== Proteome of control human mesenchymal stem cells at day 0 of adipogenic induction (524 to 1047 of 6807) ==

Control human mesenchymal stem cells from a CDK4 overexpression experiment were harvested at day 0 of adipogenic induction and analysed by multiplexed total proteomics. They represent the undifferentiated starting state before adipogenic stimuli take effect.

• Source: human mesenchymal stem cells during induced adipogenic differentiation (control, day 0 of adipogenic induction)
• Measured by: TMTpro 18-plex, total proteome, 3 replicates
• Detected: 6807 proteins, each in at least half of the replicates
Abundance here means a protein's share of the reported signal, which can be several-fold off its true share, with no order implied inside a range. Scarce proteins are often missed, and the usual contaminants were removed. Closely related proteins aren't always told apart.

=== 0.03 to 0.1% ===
Gene	Accession
AARS1	P49588
AASS	Q9UDR5
ABCC1	P33527
ABCE1	P61221
ACAA1	P09110
ACIN1	Q9UKV3
ACO1	P21399
ACSL1	P33121
ACSL4	O60488
ACTR2	P61160
ACTR3	P61158
ADAM9	Q13443
AFG3L2	Q9Y4W6
AIFM1	O95831
AK2	P54819
AKR1B1	P15121
ALDH1B1	P30837
ALDH2	P05091
ALDH7A1	P49419
ALDH9A1	P49189
ANKLE2	Q86XL3
ANXA11	P50995
AP2M1	Q96CW1
APOL2	Q9BQE5
ARHGAP1	Q07960
ASCC3	Q8N3C0
ATL3	Q6DD88
ATP2C1	P98194
ATP5F1C	P36542
ATP5PD	O75947
ATP5PO	P48047
ATP6V1A	P38606
BAG2	O95816
BAZ1B	Q9UIG0
BMS1	Q14692
BOD1L1	Q8NFC6
BOP1	Q14137
CAD	P27708
CAPN2	P17655
CAPRIN1	Q14444
CAST	P20810
CAV1	Q03135
CBR1	P16152
CBX3	Q13185
CCAR2	Q8N163
CCDC86	Q9H6F5
CCN1	O00622
CDC42BPB	Q9Y5S2
CHD4	Q14839
CLIC4	Q9Y696
CLPX	O76031
CNPY2	Q9Y2B0
COL1A1	P02452
COMT	P21964
COPB1	P53618
CORO1B	Q9BR76
COTL1	Q14019
COX5A	P20674
CPSF1	Q10570
CS	O75390
CSDE1	O75534
CTNNA1	P35221
CTSB	P07858
DARS1	P14868
DCN	P07585
DDB1	Q16531
DDX18	Q9NVP1
DDX42	Q86XP3
DDX46	Q7L014
DDX54	Q8TDD1
DECR1	Q16698
DGLUCY	Q7Z3D6
DIDO1	Q9BTC0
DNAJC10	Q8IXB1
DNTTIP2	Q5QJE6
DSP	P15924
ECH1	Q13011
ECI2	O75521
EEF1D	P29692
EGFR	P00533
EIF2AK2	P19525
EIF2S3	P41091
EIF3I	Q13347
EIF4A1	P60842
EIF4A3	P38919
EIF4G2	P78344
EIF4H	Q15056
ELOA	Q14241
EMC1	Q8N766
ENG	P17813
EPB41L2	O43491
EPB41L3	Q9Y2J2
ERP44	Q9BS26
ESYT2	A0FGR8
EXOSC10	Q01780
FARSB	Q9NSD9
FBN2	P35556
FDXR	P22570
FGF2	P09038
FIP1L1	Q6UN15
FKBP5	Q13451
FKBP7	Q9Y680
FKBP8	Q14318
FLII	Q13045
FLOT2	Q14254
FNDC3A	Q9Y2H6
FNDC3B	Q53EP0
FUS	P35637
GATAD2A	Q86YP4
GATD3B	A0A0B4J2D5
GCC2	Q8IWJ2
GDI2	P50395
GFM1	Q96RP9
GK	P32189
GLUD1	P00367
GNL3	Q9BVP2
GPI	P06744
H1-0	P07305
H1-10	Q92522
HLA-A	P04439
HSPH1	Q92598
IARS2	Q9NSE4
IDH2	P48735
IGF2BP2	Q9Y6M1
IGF2BP3	O00425
IPO5	O00410
ITGAV	P06756
IVD	P26440
KARS1	Q15046
KHDRBS1	Q07666
LAMA4	Q16363
LAMB2	P55268
LARP1	Q6PKG0
LARS1	Q9P2J5
LASP1	Q14847
LOXL3	P58215
LSS	P48449
MACROH2A1	O75367
MAP1A	P78559
MAP1S	Q66K74
MAP4K4	O95819
MDH1	P40925
MRPL11	Q9Y3B7
MYO18A	Q92614
MYO5A	Q9Y4I1
NASP	P49321
NBAS	A2RRP1
NDUFA6	P56556
NDUFA9	Q16795
NDUFV1	P49821
NEXN	Q0ZGT2
NME2	P22392
NOL6	Q9H6R4
NOP14	P78316
NOP58	Q9Y2X3
NOTCH2	Q04721
NRP1	O14786
NUCB2	P80303
NUP93	Q8N1F7
OAS2	P29728
OASL	Q15646
P3H3	Q8IVL6
PAICS	P22234
PARK7	Q99497
PARP14	Q460N5
PARP4	Q9UKK3
PDAP1	Q13442
PDIA5	Q14554
PDLIM1	O00151
PDLIM4	P50479
PDLIM5	Q96HC4
PGD	P52209
PHC2	Q8IXK0
PMPCB	O75439
POGLUT3	Q7Z4H8
POLR2B	P30876
PPFIBP1	Q86W92
PPIF	P30405
PSMA1	P25786
PSMA3	P25788
PSMA6	P60900
PSMC1	P62191
PSMC5	P62195
PSMC6	P62333
PSMD1	Q99460
PSPC1	Q8WXF1
PTBP1	P26599
PTGS1	P23219
PTK7	Q13308
PUM3	Q15397
PYGB	P11216
RAB11B	Q15907
RAB13	P51153
RAB1A	P62820
RAB7A	P51149
RALY	Q9UKM9
RBBP6	Q7Z6E9
RBM14	Q96PK6
RBM25	P49756
RDX	P35241
RIGI	O95786
RNH1	P13489
RPL14	P50914
RPL29	P47914
RPL30	P62888
RPL32	P62910
RPL35	P42766
RPL37	P61927
RPN2	P04844
RPS13	P62277
RPS15A	P62244
RPS17	P08708
RPS24	P62847
RPS25	P62851
RPS26	P62854
RPS28	P62857
RRP1B	Q14684
RRS1	Q15050
RTRAF	Q9Y224
SAFB2	Q14151
SAMHD1	Q9Y3Z3
SARNP	P82979
SART1	O43290
SART3	Q15020
SDHB	P21912
SEC23IP	Q9Y6Y8
SEMA7A	O75326
SERPINE1	P05121
SERPINE2	P07093
SH3PXD2B	A1X283
SIPA1L1	O43166
SMARCA5	O60264
SNRPD2	P62316
SP110	Q9HB58
SPATS2L	Q9NUQ6
SRP54	P61011
SRP68	Q9UHB9
SRP72	O76094
SRRT	Q9BXP5
SRSF3	P84103
SRSF4	Q08170
SSB	P05455
SSBP1	Q04837
SSR3	Q9UNL2
STK10	O94804
STMN1	P16949
STX12	Q86Y82
SUCLA2	Q9P2R7
SUCLG2	Q96I99
SUPT6H	Q7KZ85
SVIL	O95425
SYNM	O15061
TALDO1	P37837
TARDBP	Q13148
TARS1	P26639
TFAM	Q00059
TGFBI	Q15582
TGM2	P21980
TGOLN2	O43493
TMOD3	Q9NYL9
TOP2B	Q02880
TPI1	P60174
TPP2	P29144
TRPV2	Q9Y5S1
TSFM	P43897
UACA	Q9BZF9
UAP1	Q16222
UBR4	Q5T4S7
UCHL1	P09936
UPF1	Q92900
UQCRC2	P22695
UTP14A	Q9BVJ6
ZNF638	Q14966
ZYX	Q15942

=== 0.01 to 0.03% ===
Gene	Protein id
ACOT9	Q9Y305
ADNP	Q9H2P0
AEBP1	Q8IUX7
AFAP1	Q8N556
AHCTF1	Q8WYP5
ALDH6A1	Q02252
ALG5	Q9Y673
ALYREF	Q86V81
ANKRD17	O75179
ANXA7	P20073
AP2B1	P63010
AP3B1	O00203
API5	Q9BZZ5
APP	P05067
ARHGDIA	P52565
ARHGEF1	Q92888
ARHGEF2	Q92974
ARMCX1	Q9P291
ARPC1B	O15143
ATAD3A	Q9NVI7
ATP6V0A1	Q93050
B2M	P61769
BCAP29	Q9UHQ4
BZW1	Q7L1Q6
C3	P01024
CACYBP	Q9HB71
CAND1	Q86VP6
CARS2	Q9HA77
CAT	P04040
CAVIN3	Q969G5
CCAR1	Q8IX12
CCDC47	Q96A33
CD109	Q6YHK3
CDC73	Q6P1J9
CDK11B	P21127
CDK5RAP3	Q96JB5
CLIP1	P30622
CLTA	P09496
CMAS	Q8NFW8
CNDP2	Q96KP4
CNN2	Q99439
CNOT1	A5YKK6
COL5A2	P05997
COX5B	P10606
CPNE3	O75131
CPSF6	Q16630
CPT2	P23786
CSTF3	Q12996
CTSD	P07339
CTSK	P43235
CYCS	P99999
DBNL	Q9UJU6
DCTN2	Q13561
DDX10	Q13206
DDX39B	Q13838
DDX50	Q9BQ39
DDX60	Q8IY21
DHCR24	Q15392
DKC1	O60832
DLAT	P10515
DNAJA1	P31689
DNAJB4	Q9UDY4
DNAJC1	Q96KC8
DNM1L	O00429
DTX3L	Q8TDB6
EARS2	Q5JPH6
ECE1	P42892
EDC4	Q6P2E9
EDF1	O60869
EIF1AX	P47813
EIF3E	P60228
EIF3F	O00303
EIF3H	O15372
EIF3L	Q9Y262
EIF4G3	O43432
ERAP1	Q9NZ08
ERLIN1	O75477
ETHE1	O95571
FABP5	Q01469
FAF2	Q96CS3
FAM3C	Q92520
FAT1	Q14517
FERMT2	Q96AC1
FKBP2	P26885
FKBP3	Q00688
FKBP4	Q02790
FMR1	Q06787
FSTL1	Q12841
FUBP1	Q96AE4
GBF1	Q92538
GFPT1	Q06210
GFPT2	O94808
GMPS	P49915
GOLGA3	Q08378
GOPC	Q9HD26
GOT2	P00505
GTF2F1	P35269
GTF2I	P78347
H2AC4	P04908
HADH	Q16836
HARS1	P12081
HDGFL2	Q7Z4V5
HEXB	P07686
HMGA2	P52926
HMGCL	P35914
HMGN2	P05204
HMOX2	P30519
HNRNPF	P52597
HSD17B12	Q53GQ0
HSPA1B	P0DMV9
HSPB1	P04792
HTRA1	Q92743
ILF2	Q12905
INTS1	Q8N201
ISG15	P05161
ITGB5	P18084
ITPRID2	P28290
KRR1	Q13601
LARP4B	Q92615
LGALS3	P17931
LGALS3BP	Q08380
LMF2	Q9BU23
LRRC47	Q8N1G4
LRRFIP2	Q9Y608
LYAR	Q9NX58
ME2	P23368
MECP2	P51608
MRPS18A	Q9NVS2
MRPS26	Q9BYN8
MRPS31	Q92665
MRTO4	Q9UKD2
MYDGF	Q969H8
MYO1E	Q12965
MYO9B	Q13459
NADK2	Q4G0N4
NAMPT	P43490
NAPA	P54920
NARS1	O43776
NAV1	Q8NEY1
NDUFS3	O75489
NIBAN2	Q96TA1
NID2	Q14112
NIFK	Q9BYG3
NKRF	O15226
NNMT	P40261
NOC3L	Q8WTT2
NOP53	Q9NZM5
NPM3	O75607
NSDHL	Q15738
NUP155	O75694
NUP205	Q92621
NUP98	P52948
OAT	P04181
OPTN	Q96CV9
PABPC4	Q13310
PALLD	Q8WX93
PAPSS2	O95340
PARP9	Q8IXQ6
PBXIP1	Q96AQ6
PCOLCE	Q15113
PDGFRB	P09619
PDLIM7	Q9NR12
PDS5A	Q29RF7
PEAK1	Q9H792
PES1	O00541
PGM1	P36871
PGM3	O95394
PHLDB1	Q86UU1
PLIN3	O60664
PMPCA	Q10713
PNN	Q9H307
PNPLA6	Q8IY17
POLDIP3	Q9BY77
POTEJ	P0CG39
PPP1R18	Q6NYC8
PPP2R1A	P30153
PRDX3	P30048
PRMT1	Q99873
PRPF19	Q9UMS4
PRRC2A	P48634
PSMA4	P25789
PSMD11	O00231
PSMD4	P55036
PSMD6	Q15008
PSME1	Q06323
QARS1	P47897
RAB11FIP5	Q9BXF6
RAB14	P61106
RAB5C	P51148
RBM26	Q5T8P6
RCC2	Q9P258
RCN2	Q14257
ROCK1	Q13464
RPA1	P27694
RPS15	P62841
RRP12	Q5JTH9
RUVBL1	Q9Y265
SAMD9L	Q8IVG5
SAP18	O00422
SARS1	P49591
SCYL1	Q96KG9
SDF4	Q9BRK5
SEC24C	P53992
SEC61B	P60468
SEC63	Q9UGP8
SF3A1	Q15459
SF3A3	Q12874
SKP1	P63208
SLC39A7	Q92504
SLFN5	Q08AF3
SMU1	Q2TAY7
SNRPA1	P09661
SP100	P23497
SPAG9	O60271
SRSF11	Q05519
SSRP1	Q08945
STAU1	O95793
STT3B	Q8TCJ2
STX5	Q13190
SUGP2	Q8IX01
SUMF2	Q8NBJ7
SURF6	O75683
TAP1	Q03518
TBL3	Q12788
TFPI2	P48307
THSD4	Q6ZMP0
TIMM44	O43615
TLN2	Q9Y4G6
TMEM214	Q6NUQ4
TMPO	P42167
TPBG	Q13641
TRIM22	Q8IYM9
TRIM25	Q14258
TRIOBP	Q9H2D6
TXN	P10599
U2SURP	O15042
UBAP2L	Q14157
UBXN4	Q92575
USP10	Q14694
USP14	P54578
USP5	P45974
UTP6	Q9NYH9
WDR43	Q15061
XPO1	O14980
YBX3	P16989
YTHDC1	Q96MU7
YWHAQ	P27348
ZC3H13	Q5T200
ZNF622	Q969S3
ZW10	O43264